Ube2j1 (Ubiquitin-conjugating enzyme E2 J1) in Mus musculus

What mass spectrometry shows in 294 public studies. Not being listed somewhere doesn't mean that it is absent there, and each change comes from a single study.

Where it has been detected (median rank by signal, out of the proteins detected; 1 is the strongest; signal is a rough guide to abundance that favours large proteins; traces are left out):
• subcutaneous adipose tissue — #1500 of 8700 (1 study)
• dorsal root ganglion — #1700 of 7900 (3 studies, 1500 to 2300)
• pancreas — #1700 of 7000 (3 studies, 1500 to 1800)
• visceral adipose tissue — #1700 of 6300 (2 studies, 1500 to 2000)
• hepatoma cells — #2000 of 8600 (1 study)
• induced regulatory T cells — #1400 of 3800 (1 study)
• microglia — #1900 of 6100 (8 studies, middle half 1600 to 2200)
• cultured microglia — #2100 of 7000 (1 study)
• KP-1 cells — #1500 of 3600 (1 study)
• ML-1 cells — #2200 of 7000 (1 study)
• liver-recruited macrophages — #1800 of 4600 (1 study)
• pericytes — #1900 of 5000 (1 study)
• spinal cord stem cell cultures — #2500 of 7700 (1 study)
• gastric epithelial cells — #1900 of 4400 (1 study)
• reticulocytes — #1500 of 2700 (1 study)
• KPK cells — #1800 of 3700 (1 study)
• Hoxb8-derived macrophages — #2100 of 5100 (2 studies, 1900 to 2300)
• bone marrow — #2600 of 7600 (2 studies, 1800 to 3500)
• pancreatic islets — #2800 of 8400 (3 studies, 2600 to 5600)
• CLU177 cells — #2000 of 4100 (1 study)
• forebrain excitatory neurons — #2100 of 4700 (1 study)
• embryonic fibroblasts — #2600 of 6700 (15 studies, middle half 1900 to 3100)
• bone marrow inflammatory monocytes — #2600 of 6700 (1 study)
• immortalized bone marrow-derived macrophages — #2100 of 4300 (2 studies, 2000 to 2100)
• small intestine epithelium — #2300 of 4900 (1 study)
• MII oocytes — #2400 of 5200 (2 studies, 2100 to 2700)
• muscle stem cells — #2500 of 5900 (2 studies, 2500 to 2600)
• activated CD4+ T cells — #2300 of 4600 (2 studies, 2100 to 2400)
• spleen — #2900 of 7500 (9 studies, middle half 2400 to 3700)
• marginal zone B cells — #2300 of 4900 (1 study)
• splenic marginal zone B cells — #2300 of 4900 (1 study)
• bone marrow-derived dendritic cells — #1900 of 3200 (1 study)
• Neuro-2a cells — #2900 of 7200 (2 studies, 2800 to 3000)
• late 2-cell embryo — #2400 of 5200 (2 studies, 2300 to 2600)
• cortex — #2800 of 6700 (1 study)
• MEF cells — #2500 of 5100 (1 study)
• MIN6 cells — #3100 of 8300 (1 study)
• late 1-cell embryo — #2500 of 5200 (2 studies, 2300 to 2700)
• bone marrow-derived macrophages — #2800 of 6300 (5 studies, 2200 to 5100)
• gonadal white adipocytes — #3000 of 7600 (1 study)
• epididymal white adipose tissue — #2600 of 5500 (4 studies, 1300 to 3000)
• spinal cord — #2600 of 5300 (2 studies, 2000 to 3100)
• colon — #3300 of 8800 (3 studies, 3200 to 5200)
• lymph node fibroblastic reticular cells — #1900 of 2800 (1 study)
• hepatocytes — #3000 of 7100 (2 studies, 2400 to 3600)
• small intestine — #3000 of 6900 (1 study)
• ileum — #2800 of 6100 (1 study)
• Ba/F3 cells — #2600 of 5300 (2 studies, 2100 to 3100)
• brainstem — #2600 of 5000 (2 studies, 1700 to 3400)
• primary myoblasts — #2400 of 4100 (1 study)
• B16-F10 cells — #3200 of 7400 (1 study)
• hypothalamus — #3100 of 7100 (3 studies, 1700 to 3700)
• NIH-3T3 cells — #2900 of 6200 (4 studies, 2400 to 3100)
• podocytes — #3200 of 7400 (1 study)
• C2C12 myotubes — #2700 of 5300 (2 studies, 2000 to 3400)
• intestinal epithelial cells — #3200 of 7300 (1 study)
• cultured hippocampal neurons — #2500 of 4400 (1 study)
• Hepa 1-6 cells — #2900 of 6100 (2 studies, 2600 to 3200)
• spinal cord macrophages — #3400 of 8400 (1 study)
• hippocampal neurons — #3400 of 8000 (1 study)
• midbrain — #2800 of 5100 (1 study)
• CD4+ T cells — #3300 of 7200 (4 studies, 2500 to 4300)
• fibroblasts — #3500 of 7900 (1 study)
• brown adipose tissue — #3000 of 6000 (4 studies, 1900 to 3500)
• splenic red pulp macrophages — #3100 of 6400 (1 study)
• activated B cells — #3500 of 7800 (2 studies, 2800 to 4200)
• T cells — #3300 of 6800 (2 studies, 3000 to 3500)
• cytotoxic T cells — #3200 of 6600 (5 studies, 2700 to 3400)
• testis — #3200 of 6600 (6 studies, 1800 to 6600)
• colon epithelium (Mus musculus with Citrobacter rodentium) — #3200 of 6300 (1 study)
• small cell lung cancer cells — #3000 of 5700 (1 study)
• striatum — #3300 of 6500 (5 studies, 2200 to 3700)
• colon epithelial cells — #3400 of 7300 (2 studies, 2400 to 4500)
• bone marrow pro/pre-B cells — #2600 of 4200 (1 study)
• lineage-negative bone marrow cells — #2600 of 4000 (1 study)
• kidney tubules — #3200 of 6100 (2 studies, 3100 to 3200)
• C2C12 cells — #3200 of 6100 (2 studies, 2000 to 4400)
• cortical GFP-negative cells — #2800 of 4700 (1 study)
• intestine — #3600 of 7600 (3 studies, 2400 to 5300)
• gonadal adipose tissue — #3300 of 6400 (1 study)
• adipose tissue — #3300 of 6500 (1 study)
• cortical neurons — #3300 of 6500 (4 studies, 2700 to 4400)
• MutuDC cells — #3300 of 6400 (1 study)
• immortalized macrophages — #2900 of 4900 (1 study)
• cerebellum — #3400 of 6700 (4 studies, 2500 to 3500)
• prefrontal cortex — #3300 of 6300 (2 studies, 3200 to 3400)
• thalamus — #3900 of 8800 (1 study)
• BV-2 cells — #3800 of 8100 (1 study)
• hippocampus — #3400 of 6700 (11 studies, middle half 2900 to 4300)
• lung fibroblasts — #3500 of 7100 (1 study)
• CD8+ T cells — #3500 of 6800 (9 studies, middle half 2900 to 3700)
• brain — #3500 of 6900 (15 studies, middle half 3000 to 4300)
• J774A.1 cells — #3300 of 5900 (1 study)
• subcutaneous white adipose tissue — #3300 of 6100 (3 studies, 3000 to 3400)
• neural retina — #3400 of 6200 (2 studies, 3300 to 3500)
• proximal colon — #3300 of 5900 (1 study)
• liver — #3300 of 5800 (38 studies, middle half 2900 to 3700)
• pancreatic epithelial cells — #3200 of 5400 (1 study)
• distal colon — #3400 of 6000 (1 study)
• nucleus pulposus — #2900 of 4300 (1 study)
• B16 cells — #3300 of 5600 (1 study)
• spleen B cells — #3400 of 5900 (2 studies, 3300 to 3400)
• cortical astrocytes — #3600 of 6500 (1 study)
• Pfa1 cells — #2800 of 4100 (1 study)
• cancer-associated fibroblasts — #3300 of 5500 (1 study)
• tenocytes — #3500 of 6200 (1 study)
• forebrain — #3900 of 7600 (1 study)
• spermatogonia — #3500 of 5900 (2 studies, 2100 to 4900)
• γδT17 cells — #3600 of 6100 (1 study)
• cerebral cortex — #3800 of 7000 (5 studies, 2500 to 5700)
• calvarial osteoblasts — #3200 of 4800 (1 study)
• pancreatic cancer cells — #3900 of 7100 (1 study)
• N9 microglia — #3700 of 6300 (1 study)
• retina — #3600 of 6100 (5 studies, 2600 to 3900)
• stomach — #4000 of 7400 (2 studies, 3400 to 4700)
• embryonic stem cells — #3800 of 6600 (2 studies, 3700 to 3900)
• kidney — #4000 of 7100 (6 studies, 2300 to 4800)
• peritoneal exudate cells — #3300 of 4700 (1 study)
• IMG microglial cells — #4200 of 7700 (2 studies, 3900 to 4500)
• Th17 cells — #3700 of 6000 (1 study)
• embryonic cerebral cortex — #3800 of 6200 (2 studies, 3400 to 4200)
• preosteoclasts — #3600 of 5600 (1 study)
• LM3 cells — #3700 of 5800 (1 study)
• B cells — #4100 of 6900 (3 studies, 2200 to 4200)
• lung — #4400 of 7700 (6 studies, 3800 to 5200)
• round spermatids — #3900 of 6100 (2 studies, 3000 to 4800)
• peritoneal macrophages — #4200 of 6800 (1 study)
• skin fibroblasts — #3700 of 5400 (1 study)
• thoracic aorta — #4500 of 7900 (1 study)
• liver sinusoidal endothelial cells — #4200 of 6500 (1 study)
• hematopoietic progenitor cells — #4200 of 6600 (1 study)
• thymus — #4600 of 7900 (2 studies, 4200 to 5000)
• mini-oocytes — #4000 of 6000 (1 study)
• embryo head — #4500 of 7400 (1 study)
• large intestine — #4500 of 7300 (1 study)
• Th2 cells — #4400 of 7200 (2 studies)
• sciatic nerve — #4400 of 7100 (2 studies, 4100 to 4800)
• neural progenitor cells — #4200 of 6300 (1 study)
• primary neurons — #5200 of 9200 (1 study)
• lymph node T cells — #4500 of 7000 (1 study)
• kidney glomerulus — #5100 of 8800 (1 study)
• astrocytes — #4500 of 6800 (2 studies, 4100 to 5000)
• MH22a cells — #4400 of 6300 (1 study)
• NSC-34 cells — #4400 of 6300 (1 study)
• ovary — #5000 of 7900 (1 study)
• spermatocytes — #4900 of 7000 (1 study)
• glomeruli — #6100 of 9700 (1 study)

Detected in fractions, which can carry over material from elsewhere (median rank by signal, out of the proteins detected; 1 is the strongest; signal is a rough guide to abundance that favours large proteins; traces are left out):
• hepatic stellate cells, membranes — #770 of 3900 (1 study)
• brain microvessels, microvascular fragments — #2000 of 9100 (1 study)
• gonadal white adipocytes, culture medium — #1800 of 6900 (1 study)
• bone marrow, membranes — #2200 of 8500 (1 study)

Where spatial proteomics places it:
• endoplasmic reticulum and golgi apparatus — E14TG2a cells

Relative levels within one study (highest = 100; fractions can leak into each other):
• late 2-cell embryo 100, late 1-cell embryo 97, 4-cell embryo 90, MII oocytes 89, down to morula 47
• microglia 100, cultured microglia 76, BV-2 cells 23
• bone marrow 100, spleen 91, liver 75, brain 66, down to large intestine 29
• dorsal root ganglion 100, dorsal spinal cord 55, paw skin 24, sciatic nerve 24
• tectum 100, septum 79, striatum 78, cerebellum 69, down to olfactory bulb 43
• fractions of 4T1 cells: 2800 g pellet 100, large extracellular vesicles 48, blebbisomes 41, motile vesicles 7, down to small extracellular vesicles 4

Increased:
• LPS + IL-4 stimulation vs naive — primary B cells from mouse lymph nodes, activated in culture — 3.4-fold (n=3)
• activated vs naive — primary B cells from mouse lymph nodes — 4.7-fold (n=3)
• LPS and IL-4 (24 h) vs naive — CD19+ B cells sorted from lymph nodes of adult C57BL/6 mice — 2.4-fold (n=3)
• TLR9 ligand added vs none, in wild-type B cells stimulated with anti-IgM and anti-CD40 — splenic CD23+ B cells from mice, purified and stimulated in vitro — 1.5-fold (n=4)
• TLR9 ligand added vs none, in Rock1 knockout B cells stimulated with anti-IgM and anti-CD40 — splenic CD23+ B cells from mice, purified and stimulated in vitro — 1.5-fold (n=4)
• anti-CD40 (40 h) vs naive — B cells purified from lymph nodes of adult C57BL/6 mice — 1.7-fold (n=3)
• anti-CD40 + IL-4 (40 h) vs naive — B cells purified from lymph nodes of adult C57BL/6 mice — 1.6-fold (n=3)
• anti-IgM (40 h) vs naive — B cells purified from lymph nodes of adult C57BL/6 mice — 2.1-fold (n=3)
• anti-IgM + anti-CD40 (40 h) vs naive — B cells purified from lymph nodes of adult C57BL/6 mice — 1.8-fold (n=3); this study has 2 more such comparisons
• leukemia with heterozygous mutant IL7R vs control pro/pre-B cells — sorted CD45-intermediate B220-intermediate IgM-negative pro- and pre-B cell precursors from bone marrow of mice — 2.5-fold (n=3)
• CD3/CD28 activation for 24 h vs non-stimulated, empty vector — primary CD4+ T cells from mice transduced with an empty vector — 2.3-fold (n=4)
• CD3/CD28 activation for 48 h vs non-stimulated, empty vector — primary CD4+ T cells from mice transduced with an empty vector — 2.7-fold (n=4)
• CD3/CD28 stimulation for 48 h vs not stimulated, Foxk1 knockout — CD8+ T cells from wild-type mice — 1.5-fold (n=4)
• wild-type C. rodentium-attached cells (6 dpi) vs uninfected — EpCAM+ colonic epithelial cells sorted from distal colon of C57BL/6 mice — 1.4-fold (n=3)
• CRM12 C. rodentium-attached cells (6 dpi) vs uninfected — EpCAM+ colonic epithelial cells sorted from distal colon of C57BL/6 mice — 1.6-fold (n=3)
• CYLD-deficient vs wild-type, day 3 of reprogramming — mouse embryonic fibroblasts and early iPSC colonies during reprogramming with Yamanaka factors — 1.8-fold (n=3)
• CYLD-deficient vs wild-type, day 4 of reprogramming — mouse embryonic fibroblasts and early iPSC colonies during reprogramming with Yamanaka factors — 1.6-fold (n=3)
• 72 h of epiblast-like cell induction vs untreated — mouse embryonic stem cells (E14TG2a) differentiated towards epiblast-like cells — 1.7-fold (n=4)
• day 4 neutrophils vs day 0 progenitors, control cells — neutrophils differentiated from mouse Hoxb8 cells for 4 days vs mouse Hoxb8 cell-derived progenitors, before differentiation — 1.5-fold (n=3)
• wild-type Citrobacter rodentium infection vs uninfected — intestinal epithelial cells isolated from the colon of mice — 1.3-fold (n=2)
• ethanol vs untreated, in wild-type cells — mouse kidney medullary (KM) cells — quantified only in WT EtOH (n=3)
• Slc6a6 (TauT) knockout vs wild type — Lin-negative leukemia stem cells sorted from spleens of leukemic mice — 1.5-fold (n=5)
• DEN-induced tumor vs saline-treated liver — mitochondria isolated from liver of adult C3H/HeJ mice — 4.1-fold (n=8)
• DEN-induced tumor vs nontumor tissue of DEN-treated mice — mitochondria isolated from liver of adult C3H/HeJ mice — 5.1-fold (n=9)
• hepatocyte-specific Atg7 knockout vs control — cytoplasmic fraction of livers from 3-month-old C57BL/6 mice — 2.2-fold
• hepatocyte Atg7 knockout with p62 S351A vs control — cytoplasmic fraction of livers from 3-month-old C57BL/6 mice — 1.8-fold
• hepatocyte Atg7 knockout with p62 T352A vs control — cytoplasmic fraction of livers from 3-month-old C57BL/6 mice — 1.7-fold
• low arginine vs normal arginine medium, both with DMSO — mouse MBEC4 brain microvascular endothelial cells — 1.7-fold (n=3)
• osmotic stress (sucrose 450 mosm/L, 24 h) vs control medium, both mock transfected — mouse embryonic fibroblast (MEF) cells — 1.5-fold (n=5)
• osmotic stress (sucrose 450 mosm/L, 24 h) vs control medium, both Bpgm knockdown — mouse embryonic fibroblast (MEF) cells — 1.8-fold (n=5)
• stiff vs soft collagen matrix, both in anoxia — NIH 3T3 mouse fibroblasts embedded in 3D collagen type I matrices — 11-fold (n=3)
• Ube2h conditional knockout (Vav1-Cre) vs wild type — sorted blood reticulocytes of mice — 1.3-fold (n=3)
• Maea conditional knockout (Vav1-Cre) vs wild type — sorted blood reticulocytes of mice — 1.3-fold (n=2)
• early pachytene vs zygotene spermatocytes — sorted male germ cells from mouse testis — 1.7-fold (n=3)
• high-fat diet vs control diet — subcutaneous white adipose tissue of adult male C57BL/6 mice — 1.9-fold (n=6)

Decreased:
• Pex2 knockout vs control — brainstem of 10-day-old mice — 1.8-fold (n=5)
• DSS colitis day 10 vs healthy — decellularized extracellular matrix of colon from mice — quantified only in healthy (n=5)
• day 3 vs day 0 of reprogramming, wild-type — mouse embryonic fibroblasts and early iPSC colonies during reprogramming with Yamanaka factors — 2.9-fold (n=3)
• day 3 vs day 0 of reprogramming, CYLD-deficient — mouse embryonic fibroblasts and early iPSC colonies during reprogramming with Yamanaka factors — 2.4-fold (n=3)
• medium from Atg7 knockout adipocytes vs medium from wild type adipocytes, both on high-fat diet — medium conditioned for 24 h by gonadal white adipose tissue adipocytes from high-fat-diet-fed mice — 1.6-fold (n=4)
• NPLC0393 vs no NPLC0393, both with CCl4 — liver of male C57BL/6 mice — 1.4-fold (n=3)
• morula vs 8-cell embryo — mouse oocytes and preimplantation embryos — 1.5-fold (n=3)
• Mettl9 knockout vs wild type — neural stem cells differentiated in culture from mouse E14 embryonic stem cells — 1.6-fold (n=3)
• anoxia vs normoxia, both in soft collagen matrix — NIH 3T3 mouse fibroblasts embedded in 3D collagen type I matrices — 9.1-fold (n=3)
• Mov10l1 conditional knockout vs littermate control — testes of adult mice — 7.6-fold (n=5)
• NHWD870 (4 mg/kg, 3 weeks) vs untreated — testis of six-week-old male C57 mice — 1.5-fold (n=3)

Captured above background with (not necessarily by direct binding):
• Advillin-Cre TurboID vs Cre-negative control, both given biotin water — streptavidin pull-downs from L3-L5 dorsal root ganglia of adult mice fed biotin water — quantified only in TurboID neurons (n=8)
• BIN1 isoform 1-TurboID vs cytosolic TurboID proximity labeling — streptavidin pull-downs of TurboID-biotinylated proteins from mouse N2a neuroblastoma cells stably expressing TurboID, labelled with 50 µM biotin for 30 min — 3.2-fold (n=3)
• APEX2 labeling vs APEX2-negative control — streptavidin pull-downs from ventral midbrain of adult mice with APEX2 expressed in dopaminergic neurons — 3.7-fold (n=4)

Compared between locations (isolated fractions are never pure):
• dorsal spinal cord vs dorsal root ganglia — Mus musculus — 1.8-fold lower (n=6)

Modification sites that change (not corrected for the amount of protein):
• S251 phosphorylation (Q9JJZ4): day 3 vs day 1 after plating, wild-type Erk1 — mouse NIH3T3 cell clones stably expressing human Erk1 — 3.9-fold lower (n=3)
• S251 phosphorylation (Q9JJZ4): day 3 vs day 1 after plating, Erk1 R84H — mouse NIH3T3 cell clones stably expressing human Erk1 — 7.2-fold lower (n=3)
• S251 phosphorylation (Q9JJZ4): day 3 vs day 1 after plating, Erk1 R84S — mouse NIH3T3 cell clones stably expressing human Erk1 — 4.3-fold lower (n=3)
• S266 phosphorylation (Q9JJZ4): insulin stimulation vs no insulin, both untreated — 3T3-L1 adipocytes differentiated in culture from fibroblasts — 2-fold lower (n=4)
• S266 phosphorylation (Q9JJZ4): insulin (100 nM, 10 min) vs no insulin, in dexamethasone-treated cells — mouse 3T3-L1 adipocytes differentiated in culture — 1.6-fold lower (n=4)
• S266 phosphorylation (Q9JJZ4): insulin (100 nM, 10 min) vs no insulin, in TNF-treated cells — mouse 3T3-L1 adipocytes differentiated in culture — 1.9-fold lower (n=4)
• S266 phosphorylation (Q9JJZ4): dexamethasone vs untreated, both insulin-stimulated — mouse 3T3-L1 adipocytes differentiated in culture — 3-fold higher (n=4)
• S266 phosphorylation (Q9JJZ4): dexamethasone vs untreated, both unstimulated — mouse 3T3-L1 adipocytes differentiated in culture — 2.4-fold higher (n=4)